Tyrosine--tRNA ligase 1, cytoplasmic (At2g33840), Arabidopsis thaliana

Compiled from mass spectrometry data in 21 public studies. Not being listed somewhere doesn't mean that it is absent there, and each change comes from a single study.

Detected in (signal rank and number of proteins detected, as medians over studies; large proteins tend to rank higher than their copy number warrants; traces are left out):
cultured cells — no. 1500 of 5100 (2 studies)
mature pollen — no. 1400 of 3700 (1 study)
root — no. 1900 of 6200 (4 studies, 1300 to 5200)
seed — no. 2200 of 7800 (1 study)
seedling — no. 2000 of 5600 (8 studies, middle half 1600 to 2600)
cell suspension culture — no. 2400 of 4800 (1 study)
whole plant — no. 2800 of 4800 (4 studies, 2600 to 5700)

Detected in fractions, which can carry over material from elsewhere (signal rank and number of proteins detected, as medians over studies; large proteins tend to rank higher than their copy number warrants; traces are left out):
cell suspension culture, soluble fraction — no. 920 of 6000 (1 study)

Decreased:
whole seedlings of Arabidopsis thaliana Col-0 grown 3 days in the dark | 72 h white light vs 0 h (etiolated) | 1.6-fold (n=3)
Arabidopsis thaliana Col-0 plants | carbon starvation vs control with carbon | 1.9-fold (n=4)
Arabidopsis thaliana Col-0 plants | nitrogen starvation vs control with nitrogen | 2.8-fold (n=4)
Arabidopsis thaliana plants | nitrogen starvation vs control with nitrogen, in atg8 nine-gene mutant | 1.6-fold (n=4)